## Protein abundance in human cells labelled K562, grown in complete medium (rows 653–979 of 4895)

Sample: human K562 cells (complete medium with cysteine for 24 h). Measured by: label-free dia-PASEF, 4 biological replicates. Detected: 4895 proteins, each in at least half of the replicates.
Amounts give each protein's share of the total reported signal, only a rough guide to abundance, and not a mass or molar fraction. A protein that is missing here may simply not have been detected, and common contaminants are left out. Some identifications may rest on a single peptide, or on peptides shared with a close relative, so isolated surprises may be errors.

| rank | gene | description | amount (%) | seen in |
| --- | --- | --- | --- | --- |
| 653 | CCDC124 | Coiled-coil domain-containing protein 124 | 0.024 | 4/4 |
| 654 | CD2BP2 | CD2 antigen cytoplasmic tail-binding protein 2 | 0.024 | 4/4 |
| 655 | PABPC1 | Polyadenylate-binding protein 1 | 0.024 | 4/4 |
| 656 | EIF4G1 | Eukaryotic translation initiation factor 4 gamma 1 | 0.024 | 4/4 |
| 657 | PSMD1 | 26S proteasome non-ATPase regulatory subunit 1 | 0.024 | 4/4 |
| 658 | GOLGA3 | Golgin subfamily A member 3 | 0.024 | 4/4 |
| 659 | GATD3 | Glutamine amidotransferase-like class 1 domain-containing protein 3, mitochondrial | 0.024 | 4/4 |
| 660 | G6PD | Glucose-6-phosphate 1-dehydrogenase | 0.024 | 4/4 |
| 661 | PSMB7 | Proteasome subunit beta type-7 | 0.024 | 4/4 |
| 662 | CSE1L | Exportin-2 | 0.024 | 4/4 |
| 663 | STAM | Signal transducing adapter molecule 1 | 0.024 | 4/4 |
| 664 | CCDC12 | Coiled-coil domain-containing protein 12 | 0.024 | 4/4 |
| 665 | PTRHD1 | Putative peptidyl-tRNA hydrolase PTRHD1 | 0.024 | 4/4 |
| 666 | CNN2 | Calponin-2 | 0.024 | 4/4 |
| 667 | GANAB | Neutral alpha-glucosidase AB | 0.024 | 4/4 |
| 668 | NDUFA2 | NADH dehydrogenase [ubiquinone] 1 alpha subcomplex subunit 2 | 0.024 | 4/4 |
| 669 | BCAS2 | Pre-mRNA-splicing factor SPF27 | 0.024 | 4/4 |
| 670 | TUT4 | Terminal uridylyltransferase 4 | 0.023 | 4/4 |
| 671 | RPL18 | Large ribosomal subunit protein eL18 | 0.023 | 4/4 |
| 672 | CLTC | Clathrin heavy chain 1 | 0.023 | 4/4 |
| 673 | ISY1 | Pre-mRNA-splicing factor ISY1 homolog | 0.023 | 4/4 |
| 674 | PSME3 | Proteasome activator complex subunit 3 | 0.023 | 4/4 |
| 675 | ACYP1 | Acylphosphatase-1 | 0.023 | 4/4 |
| 676 | HBS1L | HBS1-like protein | 0.023 | 4/4 |
| 677 | DAZAP1 | DAZ-associated protein 1 | 0.023 | 4/4 |
| 678 | PSMC3 | 26S proteasome regulatory subunit 6A | 0.023 | 4/4 |
| 679 | ATP5F1B | ATP synthase F(1) complex subunit beta, mitochondrial | 0.023 | 4/4 |
| 680 | PSMA7 | Proteasome subunit alpha type-7 | 0.023 | 4/4 |
| 681 | RTF1 | RNA polymerase-associated protein RTF1 homolog | 0.023 | 4/4 |
| 682 | ATXN2L | Ataxin-2-like protein | 0.023 | 4/4 |
| 683 | NUTF2 | Nuclear transport factor 2 | 0.023 | 4/4 |
| 684 | NUP93 | Nuclear pore complex protein Nup93 | 0.023 | 4/4 |
| 685 | RPS13 | Small ribosomal subunit protein uS15 | 0.023 | 4/4 |
| 686 | GTF2A1 | Transcription initiation factor IIA subunit 1 | 0.023 | 4/4 |
| 687 | LAP3 | Cytosol aminopeptidase | 0.023 | 4/4 |
| 688 | IMPDH2 | Inosine-5'-monophosphate dehydrogenase 2 | 0.022 | 4/4 |
| 689 | BCAP31 | B-cell receptor-associated protein 31 | 0.022 | 4/4 |
| 690 | POLR2I | DNA-directed RNA polymerase II subunit RPB9 | 0.022 | 4/4 |
| 691 | EZR | Ezrin | 0.022 | 4/4 |
| 692 | PIH1D1 | PIH1 domain-containing protein 1 | 0.022 | 4/4 |
| 693 | NUP153 | Nuclear pore complex protein Nup153 | 0.022 | 4/4 |
| 694 | LONP1 | Lon protease homolog, mitochondrial | 0.022 | 4/4 |
| 695 | TXNL1 | Thioredoxin-like protein 1 | 0.022 | 4/4 |
| 696 | LLPH | Protein LLP homolog | 0.022 | 4/4 |
| 697 | RNASET2 | Ribonuclease T2 | 0.022 | 4/4 |
| 698 | MEA1 | Male-enhanced antigen 1 | 0.022 | 4/4 |
| 699 | CHMP4A | Charged multivesicular body protein 4a | 0.022 | 4/4 |
| 700 | RPL27 | Large ribosomal subunit protein eL27 | 0.022 | 4/4 |
| 701 | PGK2 | Phosphoglycerate kinase 2 | 0.022 | 2/4 |
| 702 | SH3GL1 | Endophilin-A2 | 0.022 | 4/4 |
| 703 | RPL36AL | Ribosomal protein eL42-like | 0.022 | 4/4 |
| 704 | BLOC1S2 | Biogenesis of lysosome-related organelles complex 1 subunit 2 | 0.022 | 4/4 |
| 705 | EFTUD2 | 116 kDa U5 small nuclear ribonucleoprotein component | 0.022 | 4/4 |
| 706 | ANXA5 | Annexin A5 | 0.022 | 4/4 |
| 707 | SLBP | Histone RNA hairpin-binding protein | 0.022 | 4/4 |
| 708 | FDPS | Farnesyl pyrophosphate synthase | 0.022 | 4/4 |
| 709 | CAP1 | Adenylyl cyclase-associated protein 1 | 0.022 | 4/4 |
| 710 | SF3B3 | Splicing factor 3B subunit 3 | 0.022 | 4/4 |
| 711 | COTL1 | Coactosin-like protein | 0.022 | 4/4 |
| 712 | NELFE | Negative elongation factor E | 0.022 | 4/4 |
| 713 | H1-10 | Histone H1.10 | 0.022 | 4/4 |
| 714 | RPL26 | Large ribosomal subunit protein uL24 | 0.022 | 4/4 |
| 715 | PSIP1 | PC4 and SFRS1-interacting protein | 0.022 | 4/4 |
| 716 | XPO1 | Exportin-1 | 0.022 | 4/4 |
| 717 | RPS5 | Small ribosomal subunit protein uS7 | 0.022 | 4/4 |
| 718 | IDH2 | Isocitrate dehydrogenase [NADP], mitochondrial | 0.021 | 4/4 |
| 719 | UBE2V1 | Ubiquitin-conjugating enzyme E2 variant 1 | 0.021 | 4/4 |
| 720 | FKBP5 | Peptidyl-prolyl cis-trans isomerase FKBP5 | 0.021 | 4/4 |
| 721 | DDAH2 | Putative hydrolase DDAH2 | 0.021 | 4/4 |
| 722 | XRCC5 | X-ray repair cross-complementing protein 5 | 0.021 | 4/4 |
| 723 | CFDP1 | Craniofacial development protein 1 | 0.021 | 4/4 |
| 724 | VDAC2 | Non-selective voltage-gated ion channel VDAC2 | 0.021 | 4/4 |
| 725 | VASP | Vasodilator-stimulated phosphoprotein | 0.021 | 4/4 |
| 726 | BSG | Basigin | 0.021 | 4/4 |
| 727 | LETM1 | Mitochondrial proton/calcium exchanger protein | 0.021 | 4/4 |
| 728 | PSME3IP1 | PSME3-interacting protein | 0.021 | 4/4 |
| 729 | AIMP1 | Aminoacyl tRNA synthase complex-interacting multifunctional protein 1 | 0.021 | 4/4 |
| 730 | CHURC1 | Protein Churchill | 0.021 | 4/4 |
| 731 | SND1 | Staphylococcal nuclease domain-containing protein 1 | 0.021 | 4/4 |
| 732 | PARP1 | Poly [ADP-ribose] polymerase 1 | 0.021 | 4/4 |
| 733 | POLR2L | DNA-directed RNA polymerases I, II, and III subunit RPABC5 | 0.021 | 4/4 |
| 734 | RPS3A | Small ribosomal subunit protein eS1 | 0.021 | 4/4 |
| 735 | VAT1 | Synaptic vesicle membrane protein VAT-1 homolog | 0.021 | 4/4 |
| 736 | MYDGF | Myeloid-derived growth factor | 0.021 | 4/4 |
| 737 | PABPC4 | Polyadenylate-binding protein 4 | 0.021 | 4/4 |
| 738 | MRPL54 | Large ribosomal subunit protein mL54 | 0.021 | 4/4 |
| 739 | PSMD2 | 26S proteasome non-ATPase regulatory subunit 2 | 0.021 | 4/4 |
| 740 | CDC37 | Hsp90 co-chaperone Cdc37 | 0.021 | 4/4 |
| 741 | UBXN7 | UBX domain-containing protein 7 | 0.021 | 4/4 |
| 742 | RNF126 | E3 ubiquitin-protein ligase RNF126 | 0.02 | 4/4 |
| 743 | CMBL | Carboxymethylenebutenolidase homolog | 0.02 | 4/4 |
| 744 | NDEL1 | Nuclear distribution protein nudE-like 1 | 0.02 | 4/4 |
| 745 | ARF1 | ADP-ribosylation factor 1 | 0.02 | 4/4 |
| 746 | MT2A | Metallothionein-2 | 0.02 | 4/4 |
| 747 | MFAP1 | Microfibrillar-associated protein 1 | 0.02 | 4/4 |
| 748 | GARS1 | Glycine--tRNA ligase | 0.02 | 4/4 |
| 749 | RPS2 | Small ribosomal subunit protein uS5 | 0.02 | 4/4 |
| 750 | YARS1 | Tyrosine--tRNA ligase, cytoplasmic | 0.02 | 4/4 |
| 751 | PNPO | Pyridoxine-5'-phosphate oxidase | 0.02 | 4/4 |
| 752 | SRI | Sorcin | 0.02 | 4/4 |
| 753 | PAK2 | Serine/threonine-protein kinase PAK 2 | 0.02 | 4/4 |
| 754 | LSM1 | U6 snRNA-associated Sm-like protein LSm1 | 0.02 | 4/4 |
| 755 | SEC31A | Protein transport protein Sec31A | 0.02 | 4/4 |
| 756 | CHCHD3 | MICOS complex subunit MIC19 | 0.02 | 4/4 |
| 757 | C19orf53 | Leydig cell tumor 10 kDa protein homolog | 0.02 | 4/4 |
| 758 | STX7 | Syntaxin-7 | 0.02 | 4/4 |
| 759 | PCBD1 | Pterin-4-alpha-carbinolamine dehydratase | 0.02 | 4/4 |
| 760 | DNAJA2 | DnaJ homolog subfamily A member 2 | 0.02 | 4/4 |
| 761 | LRRFIP1 | Leucine-rich repeat flightless-interacting protein 1 | 0.02 | 4/4 |
| 762 | NDUFS4 | NADH dehydrogenase [ubiquinone] iron-sulfur protein 4, mitochondrial | 0.02 | 4/4 |
| 763 | URM1 | Ubiquitin-related modifier 1 | 0.02 | 4/4 |
| 764 | PRPF40A | Pre-mRNA-processing factor 40 homolog A | 0.02 | 4/4 |
| 765 | PPP2R1A | Serine/threonine-protein phosphatase 2A 65 kDa regulatory subunit A alpha isoform | 0.019 | 4/4 |
| 766 | SAP18 | Histone deacetylase complex subunit SAP18 | 0.019 | 4/4 |
| 767 | APRT | Adenine phosphoribosyltransferase | 0.019 | 4/4 |
| 768 | RPL9 | Large ribosomal subunit protein uL6 | 0.019 | 4/4 |
| 769 | DDX17 | Probable ATP-dependent RNA helicase DDX17 | 0.019 | 4/4 |
| 770 | HNRNPH3 | Heterogeneous nuclear ribonucleoprotein H3 | 0.019 | 4/4 |
| 771 | CD2AP | CD2-associated protein | 0.019 | 4/4 |
| 772 | WBP11 | WW domain-binding protein 11 | 0.019 | 4/4 |
| 773 | ATIC | Bifunctional purine biosynthesis protein ATIC | 0.019 | 4/4 |
| 774 | ZCCHC8 | Zinc finger CCHC domain-containing protein 8 | 0.019 | 4/4 |
| 775 | PSMB1 | Proteasome subunit beta type-1 | 0.019 | 4/4 |
| 776 | RPS15 | Small ribosomal subunit protein uS19 | 0.019 | 4/4 |
| 777 | RPL10A | Large ribosomal subunit protein uL1 | 0.019 | 4/4 |
| 778 | EIF1AD | Probable RNA-binding protein EIF1AD | 0.019 | 4/4 |
| 779 | PPIH | Peptidyl-prolyl cis-trans isomerase H | 0.019 | 4/4 |
| 780 | ADH5 | Alcohol dehydrogenase class-3 | 0.019 | 4/4 |
| 781 | PBDC1 | Protein PBDC1 | 0.019 | 4/4 |
| 782 | CCDC43 | Coiled-coil domain-containing protein 43 | 0.019 | 4/4 |
| 783 | DEK | Protein DEK | 0.019 | 4/4 |
| 784 | RPE | Ribulose-phosphate 3-epimerase | 0.019 | 4/4 |
| 785 | RCC1 | Regulator of chromosome condensation | 0.019 | 4/4 |
| 786 | RAB11B | Ras-related protein Rab-11B | 0.019 | 4/4 |
| 787 | POLR2J/POLR2J3 | DNA-directed RNA polymerase II subunit RPB11-a | 0.019 | 4/4 |
| 788 | MPHOSPH6 | M-phase phosphoprotein 6 | 0.019 | 4/4 |
| 789 | PI4K2A | Phosphatidylinositol 4-kinase type 2-alpha | 0.019 | 4/4 |
| 790 | RUVBL2 | RuvB-like 2 | 0.019 | 4/4 |
| 791 | RWDD1 | RWD domain-containing protein 1 | 0.019 | 4/4 |
| 792 | HSPH1 | Heat shock protein 105 kDa | 0.019 | 4/4 |
| 793 | HDAC1 | Histone deacetylase 1 | 0.019 | 4/4 |
| 794 | FXN | Frataxin, mitochondrial | 0.019 | 4/4 |
| 795 | SAP30BP | SAP30-binding protein | 0.019 | 4/4 |
| 796 | LRRC59 | Leucine-rich repeat-containing protein 59 | 0.019 | 4/4 |
| 797 | RCN2 | Reticulocalbin-2 | 0.019 | 4/4 |
| 798 | MKI67 | Proliferation marker protein Ki-67 | 0.019 | 4/4 |
| 799 | RNASEH2C | Ribonuclease H2 subunit C | 0.019 | 4/4 |
| 800 | C1orf122 | Uncharacterized protein C1orf122 | 0.019 | 4/4 |
| 801 | RCSD1 | CapZ-interacting protein | 0.019 | 4/4 |
| 802 | DYNC1I2 | Cytoplasmic dynein 1 intermediate chain 2 | 0.018 | 4/4 |
| 803 | SAR1A | Small COPII coat GTPase SAR1A | 0.018 | 4/4 |
| 804 | SSR1 | Translocon-associated protein subunit alpha | 0.018 | 4/4 |
| 805 | PAPSS1 | Bifunctional 3'-phosphoadenosine 5'-phosphosulfate synthase 1 | 0.018 | 4/4 |
| 806 | LSM12 | Protein LSM12 | 0.018 | 4/4 |
| 807 | NDUFS8 | NADH dehydrogenase [ubiquinone] iron-sulfur protein 8, mitochondrial | 0.018 | 4/4 |
| 808 | TSC22D4 | TSC22 domain family protein 4 | 0.018 | 4/4 |
| 809 | TRIP6 | Thyroid receptor-interacting protein 6 | 0.018 | 4/4 |
| 810 | TRIAP1 | TP53-regulated inhibitor of apoptosis 1 | 0.018 | 4/4 |
| 811 | TCERG1 | Transcription elongation regulator 1 | 0.018 | 4/4 |
| 812 | SNX12 | Sorting nexin-12 | 0.018 | 4/4 |
| 813 | SS18 | Protein SSXT | 0.018 | 4/4 |
| 814 | EIF3B | Eukaryotic translation initiation factor 3 subunit B | 0.018 | 4/4 |
| 815 | SPN | Leukosialin | 0.018 | 4/4 |
| 816 | ERVK3-1 | Endogenous retrovirus group K3 member 1 | 0.018 | 4/4 |
| 817 | RPS7 | Small ribosomal subunit protein eS7 | 0.018 | 4/4 |
| 818 | COMT | Catechol O-methyltransferase | 0.018 | 4/4 |
| 819 | TRMT112 | Multifunctional methyltransferase subunit TRM112-like protein | 0.018 | 4/4 |
| 820 | BCL7C | B-cell CLL/lymphoma 7 protein family member C | 0.018 | 4/4 |
| 821 | SLC3A2 | Amino acid transporter heavy chain SLC3A2 | 0.018 | 4/4 |
| 822 | GID8 | Glucose-induced degradation protein 8 homolog | 0.018 | 4/4 |
| 823 | RNF113A | E3 ubiquitin-protein ligase RNF113A | 0.018 | 4/4 |
| 824 | ABCF1 | ATP-binding cassette sub-family F member 1 | 0.018 | 4/4 |
| 825 | PSAT1 | Phosphoserine aminotransferase | 0.018 | 4/4 |
| 826 | GLRX3 | Glutaredoxin-3 | 0.018 | 4/4 |
| 827 | KTN1 | Kinectin | 0.018 | 4/4 |
| 828 | RPS10 | Small ribosomal subunit protein eS10 | 0.018 | 4/4 |
| 829 | UBE2D3/UBE2D2 | Ubiquitin-conjugating enzyme E2 D3 | 0.018 | 4/4 |
| 830 | RHOC | Rho-related GTP-binding protein RhoC | 0.018 | 4/4 |
| 831 | GMPS | GMP synthase [glutamine-hydrolyzing] | 0.017 | 4/4 |
| 832 | DCTN1 | Dynactin subunit 1 | 0.017 | 4/4 |
| 833 | EIF2S2 | Eukaryotic translation initiation factor 2 subunit 2 | 0.017 | 4/4 |
| 834 | PSMA6 | Proteasome subunit alpha type-6 | 0.017 | 4/4 |
| 835 | KIF2C | Kinesin-like protein KIF2C | 0.017 | 4/4 |
| 836 | EEA1 | Early endosome antigen 1 | 0.017 | 4/4 |
| 837 | PRDX3 | Thioredoxin-dependent peroxide reductase, mitochondrial | 0.017 | 4/4 |
| 838 | UBAP1 | Ubiquitin-associated protein 1 | 0.017 | 4/4 |
| 839 | POLR1G | DNA-directed RNA polymerase I subunit RPA34 | 0.017 | 4/4 |
| 840 | LMNB2 | Lamin-B2 | 0.017 | 4/4 |
| 841 | UBAP2 | Ubiquitin-associated protein 2 | 0.017 | 4/4 |
| 842 | HNRNPUL1 | Heterogeneous nuclear ribonucleoprotein U-like protein 1 | 0.017 | 4/4 |
| 843 | TERF2IP | Telomeric repeat-binding factor 2-interacting protein 1 | 0.017 | 4/4 |
| 844 | MCM2 | DNA replication licensing factor MCM2 | 0.017 | 4/4 |
| 845 | PICALM | Phosphatidylinositol-binding clathrin assembly protein | 0.017 | 4/4 |
| 846 | VAPB | Vesicle-associated membrane protein-associated protein B/C | 0.017 | 4/4 |
| 847 | IWS1 | Protein IWS1 homolog | 0.017 | 4/4 |
| 848 | TFG | Protein TFG | 0.017 | 4/4 |
| 849 | RPS17 | Small ribosomal subunit protein eS17 | 0.017 | 4/4 |
| 850 | REXO2 | Oligoribonuclease, mitochondrial | 0.017 | 4/4 |
| 851 | NONO | Non-POU domain-containing octamer-binding protein | 0.017 | 4/4 |
| 852 | VAMP8 | Vesicle-associated membrane protein 8 | 0.017 | 4/4 |
| 853 | MAPK1 | Mitogen-activated protein kinase 1 | 0.017 | 4/4 |
| 854 | RABIF | Guanine nucleotide exchange factor MSS4 | 0.017 | 4/4 |
| 855 | UBA1 | Ubiquitin-like modifier-activating enzyme 1 | 0.017 | 4/4 |
| 856 | TRAFD1 | TRAF-type zinc finger domain-containing protein 1 | 0.017 | 4/4 |
| 857 | POLR2D | DNA-directed RNA polymerase II subunit RPB4 | 0.017 | 4/4 |
| 858 | RTN3 | Reticulon-3 | 0.017 | 4/4 |
| 859 | NDUFA5 | NADH dehydrogenase [ubiquinone] 1 alpha subcomplex subunit 5 | 0.017 | 4/4 |
| 860 | HAT1 | Histone acetyltransferase type B catalytic subunit | 0.017 | 4/4 |
| 861 | GYG1 | Glycogenin-1 | 0.017 | 4/4 |
| 862 | SF3A2 | Splicing factor 3A subunit 2 | 0.017 | 4/4 |
| 863 | WDR44 | WD repeat-containing protein 44 | 0.017 | 4/4 |
| 864 | FH | Fumarate hydratase, mitochondrial | 0.017 | 4/4 |
| 865 | RABL6 | Rab-like protein 6 | 0.017 | 4/4 |
| 866 | CLIP1 | CAP-Gly domain-containing linker protein 1 | 0.017 | 4/4 |
| 867 | SNRPA | U1 small nuclear ribonucleoprotein A | 0.016 | 4/4 |
| 868 | NFE2 | Transcription factor NF-E2 45 kDa subunit | 0.016 | 4/4 |
| 869 | CSRP1 | Cysteine and glycine-rich protein 1 | 0.016 | 4/4 |
| 870 | CHMP1A | Charged multivesicular body protein 1a | 0.016 | 4/4 |
| 871 | MTA2 | Metastasis-associated protein MTA2 | 0.016 | 4/4 |
| 872 | DOHH | Deoxyhypusine hydroxylase | 0.016 | 4/4 |
| 873 | CBS | Cystathionine beta-synthase | 0.016 | 4/4 |
| 874 | PDLIM4 | PDZ and LIM domain protein 4 | 0.016 | 4/4 |
| 875 | KNSTRN | Small kinetochore-associated protein | 0.016 | 4/4 |
| 876 | AHSP | Alpha-hemoglobin-stabilizing protein | 0.016 | 4/4 |
| 877 | DHX15 | ATP-dependent RNA helicase DHX15 | 0.016 | 4/4 |
| 878 | PRDX4 | Peroxiredoxin-4 | 0.016 | 4/4 |
| 879 | NFYB | Nuclear transcription factor Y subunit beta | 0.016 | 4/4 |
| 880 | U2AF2 | Splicing factor U2AF 65 kDa subunit | 0.016 | 4/4 |
| 881 | FLNC | Filamin-C | 0.016 | 4/4 |
| 882 | ENO2 | Gamma-enolase | 0.016 | 4/4 |
| 883 | PSMG2 | Proteasome assembly chaperone 2 | 0.016 | 4/4 |
| 884 | SNRPD3 | Small nuclear ribonucleoprotein Sm D3 | 0.016 | 4/4 |
| 885 | PDCD6IP | Programmed cell death 6-interacting protein | 0.016 | 4/4 |
| 886 | ATP6V1F | V-type proton ATPase subunit F | 0.016 | 4/4 |
| 887 | SEC16A | Protein transport protein Sec16A | 0.016 | 4/4 |
| 888 | SDF4 | 45 kDa calcium-binding protein | 0.016 | 4/4 |
| 889 | FKBP4 | Peptidyl-prolyl cis-trans isomerase FKBP4 | 0.016 | 4/4 |
| 890 | EIF3I | Eukaryotic translation initiation factor 3 subunit I | 0.016 | 4/4 |
| 891 | LYN | Tyrosine-protein kinase Lyn | 0.016 | 4/4 |
| 892 | DERPC | Decreased expression in renal and prostate cancer protein | 0.016 | 4/4 |
| 893 | RPS27 | Small ribosomal subunit protein eS27 | 0.016 | 4/4 |
| 894 | ARHGDIB | Rho GDP-dissociation inhibitor 2 | 0.016 | 4/4 |
| 895 | PSMF1 | Proteasome inhibitor PI31 subunit | 0.016 | 4/4 |
| 896 | TOP2A | DNA topoisomerase 2-alpha | 0.016 | 4/4 |
| 897 | RPL35 | Large ribosomal subunit protein uL29 | 0.016 | 4/4 |
| 898 | BCLAF1 | Bcl-2-associated transcription factor 1 | 0.016 | 4/4 |
| 899 | CTSD | Cathepsin D | 0.016 | 4/4 |
| 900 | ZNF789 | Zinc finger protein 789 | 0.016 | 4/4 |
| 901 | STRAP | Serine-threonine kinase receptor-associated protein | 0.016 | 4/4 |
| 902 | ASNS | Asparagine synthetase [glutamine-hydrolyzing] | 0.016 | 4/4 |
| 903 | ASDURF | ASNSD1 upstream open reading frame protein | 0.016 | 4/4 |
| 904 | PPHLN1 | Periphilin-1 | 0.016 | 4/4 |
| 905 | RPS11 | Small ribosomal subunit protein uS17 | 0.016 | 4/4 |
| 906 | UBE2I | SUMO-conjugating enzyme UBC9 | 0.016 | 4/4 |
| 907 | PSMB4 | Proteasome subunit beta type-4 | 0.016 | 4/4 |
| 908 | CHP1 | Calcineurin B homologous protein 1 | 0.016 | 4/4 |
| 909 | CREB1 | Cyclic AMP-responsive element-binding protein 1 | 0.016 | 4/4 |
| 910 | UROD | Uroporphyrinogen decarboxylase | 0.015 | 4/4 |
| 911 | MCM6 | DNA replication licensing factor MCM6 | 0.015 | 4/4 |
| 912 | DPH3 | Diphthamide biosynthesis protein 3 | 0.015 | 4/4 |
| 913 | ISCU | Iron-sulfur cluster assembly enzyme ISCU | 0.015 | 4/4 |
| 914 | ADK | Adenosine kinase | 0.015 | 4/4 |
| 915 | PDLIM5 | PDZ and LIM domain protein 5 | 0.015 | 4/4 |
| 916 | CCDC9 | Coiled-coil domain-containing protein 9 | 0.015 | 4/4 |
| 917 | ILF3 | Interleukin enhancer-binding factor 3 | 0.015 | 4/4 |
| 918 | MCM7 | DNA replication licensing factor MCM7 | 0.015 | 4/4 |
| 919 | ACAT2 | Acetyl-CoA acetyltransferase, cytosolic | 0.015 | 4/4 |
| 920 | PNP | Purine nucleoside phosphorylase | 0.015 | 4/4 |
| 921 | PPM1F | Protein phosphatase 1F | 0.015 | 4/4 |
| 922 | LEO1 | RNA polymerase-associated protein LEO1 | 0.015 | 4/4 |
| 923 | CENPF | Centromere protein F | 0.015 | 4/4 |
| 924 | CHAMP1 | Chromosome alignment-maintaining phosphoprotein 1 | 0.015 | 4/4 |
| 925 | BAG3 | BAG family molecular chaperone regulator 3 | 0.015 | 4/4 |
| 926 | PAFAH1B3 | Platelet-activating factor acetylhydrolase IB subunit alpha1 | 0.015 | 4/4 |
| 927 | C12orf57 | Protein C10 | 0.015 | 4/4 |
| 928 | SARS1 | Serine--tRNA ligase, cytoplasmic | 0.015 | 4/4 |
| 929 | SCP2 | Sterol carrier protein 2 | 0.015 | 4/4 |
| 930 | IKZF1 | DNA-binding protein Ikaros | 0.015 | 4/4 |
| 931 | MCM4 | DNA replication licensing factor MCM4 | 0.015 | 4/4 |
| 932 | TXLNA | Alpha-taxilin | 0.015 | 4/4 |
| 933 | WBP2 | WW domain-binding protein 2 | 0.015 | 4/4 |
| 934 | RPL14 | Large ribosomal subunit protein eL14 | 0.015 | 4/4 |
| 935 | ETFB | Electron transfer flavoprotein subunit beta | 0.015 | 4/4 |
| 936 | RUVBL1 | RuvB-like 1 | 0.015 | 4/4 |
| 937 | GOT1 | Aspartate aminotransferase, cytoplasmic | 0.015 | 4/4 |
| 938 | SNRPB | Small nuclear ribonucleoprotein-associated proteins B and B' | 0.015 | 4/4 |
| 939 | API5 | Apoptosis inhibitor 5 | 0.015 | 4/4 |
| 940 | UQCRC1 | Cytochrome b-c1 complex subunit 1, mitochondrial | 0.015 | 4/4 |
| 941 | PSMD13 | 26S proteasome non-ATPase regulatory subunit 13 | 0.015 | 4/4 |
| 942 | NUFIP2 | FMR1-interacting protein NUFIP2 | 0.015 | 4/4 |
| 943 | MZT2B | Mitotic-spindle organizing protein 2B | 0.015 | 4/4 |
| 944 | VDAC1 | Non-selective voltage-gated ion channel VDAC1 | 0.015 | 4/4 |
| 945 | SON | Protein SON | 0.015 | 4/4 |
| 946 | DYNLL1 | Dynein light chain 1, cytoplasmic | 0.015 | 4/4 |
| 947 | SH3BGR | SH3 domain-binding glutamic acid-rich protein | 0.015 | 4/4 |
| 948 | NDUFV3 | NADH dehydrogenase [ubiquinone] flavoprotein 3, mitochondrial | 0.015 | 4/4 |
| 949 | PRPS1 | Ribose-phosphate pyrophosphokinase 1 | 0.015 | 4/4 |
| 950 | LBR | Delta(14)-sterol reductase LBR | 0.015 | 4/4 |
| 951 | CEP43 | Centrosomal protein 43 | 0.015 | 4/4 |
| 952 | NARS1 | Asparagine--tRNA ligase, cytoplasmic | 0.015 | 4/4 |
| 953 | ZC3H4 | Zinc finger CCCH domain-containing protein 4 | 0.014 | 4/4 |
| 954 | NDUFS2 | NADH dehydrogenase [ubiquinone] iron-sulfur protein 2, mitochondrial | 0.014 | 4/4 |
| 955 | SSRP1 | FACT complex subunit SSRP1 | 0.014 | 4/4 |
| 956 | CARM1 | Histone-arginine methyltransferase CARM1 | 0.014 | 4/4 |
| 957 | SAE1 | SUMO-activating enzyme subunit 1 | 0.014 | 4/4 |
| 958 | USO1 | General vesicular transport factor p115 | 0.014 | 4/4 |
| 959 | MAPK3 | Mitogen-activated protein kinase 3 | 0.014 | 4/4 |
| 960 | WDR1 | WD repeat-containing protein 1 | 0.014 | 4/4 |
| 961 | BAG4 | BAG family molecular chaperone regulator 4 | 0.014 | 4/4 |
| 962 | RAB1A | Ras-related protein Rab-1A | 0.014 | 4/4 |
| 963 | CUSTOS | Protein CUSTOS | 0.014 | 4/4 |
| 964 | CTCF | Transcriptional repressor CTCF | 0.014 | 4/4 |
| 965 | RCN1 | Reticulocalbin-1 | 0.014 | 4/4 |
| 966 | MRPS12 | Small ribosomal subunit protein uS12m | 0.014 | 4/4 |
| 967 | GSPT1 | Eukaryotic peptide chain release factor GTP-binding subunit ERF3A | 0.014 | 4/4 |
| 968 | MRPL42 | Large ribosomal subunit protein mL42 | 0.014 | 4/4 |
| 969 | INIP | SOSS complex subunit C | 0.014 | 4/4 |
| 970 | SP1 | Transcription factor Sp1 | 0.014 | 4/4 |
| 971 | SEC13 | Protein SEC13 homolog | 0.014 | 4/4 |
| 972 | RPL3 | Large ribosomal subunit protein uL3 | 0.014 | 4/4 |
| 973 | FASN | Fatty acid synthase | 0.014 | 4/4 |
| 974 | PPP3R1 | Calcineurin subunit B type 1 | 0.014 | 4/4 |
| 975 | DDB1 | DNA damage-binding protein 1 | 0.014 | 4/4 |
| 976 | RING1 | E3 ubiquitin-protein ligase RING1 | 0.014 | 4/4 |
| 977 | CTSL | Procathepsin L | 0.014 | 4/4 |
| 978 | NUCB2 | Nucleobindin-2 | 0.014 | 4/4 |
| 979 | LRRFIP2 | Leucine-rich repeat flightless-interacting protein 2 | 0.014 | 4/4 |